Solanum lycopersicum Xyloglucan endotransglucosylase/hydrolase (XTH3)

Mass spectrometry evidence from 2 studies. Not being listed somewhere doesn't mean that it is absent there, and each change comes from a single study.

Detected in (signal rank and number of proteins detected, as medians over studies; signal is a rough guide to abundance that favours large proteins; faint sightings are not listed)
* xylem sap | rank 52 of 300 (1 study)
* xylem sap (Solanum lycopersicum with Fusarium oxysporum) | rank 61 of 290 (1 study)

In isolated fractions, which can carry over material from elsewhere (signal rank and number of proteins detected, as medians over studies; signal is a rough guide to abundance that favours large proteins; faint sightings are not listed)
* phloem exudate | rank 130 of 1900 (1 study)